# Na(+)/citrate cotransporter (SLC13A5) in Homo sapiens

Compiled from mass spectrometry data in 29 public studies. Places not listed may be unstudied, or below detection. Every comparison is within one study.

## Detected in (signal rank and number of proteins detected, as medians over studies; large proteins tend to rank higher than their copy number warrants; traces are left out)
- differentiated neural progenitor cells — #1900 of 5900 (1 study)
- liver spheroids — #2000 of 5900 (1 study)
- hepatocytes — #1900 of 4300 (6 studies, 1300 to 2600)
- liver — #2300 of 5100 (10 studies, middle half 1900 to 3000)
- HepG2 cells — #3900 of 8200 (7 studies, 2400 to 4800)
- prefrontal cortex — #4100 of 8500 (1 study)
- primary hepatocytes — #3700 of 5400 (2 studies, 3400 to 4100)

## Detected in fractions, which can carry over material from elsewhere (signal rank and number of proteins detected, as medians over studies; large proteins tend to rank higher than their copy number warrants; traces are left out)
- amniotic fluid, extracellular vesicles — #480 of 3400 (1 study)

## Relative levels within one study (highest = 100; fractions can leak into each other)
- hepatocytes 100, Kupffer cells 8

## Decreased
- human HepG2 cells | PRMT6 knockout vs none, both in JMJD5 knockout cells | 1.5x (n=3)

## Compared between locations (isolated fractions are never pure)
- Homo sapiens | liver sinusoidal endothelial cells vs hepatocytes | quantified only in Hepatocytes (n=3)

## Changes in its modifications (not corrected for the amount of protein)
- S424 phosphorylation (Q86YT5): human retinal pigment epithelial cells | USP7 inhibitor (2 h) vs untreated | 2.7x higher (n=3)
- S424 phosphorylation (Q86YT5): human retinal pigment epithelial cells | USP7 inhibitor (4 h) vs untreated | 4x higher (n=2)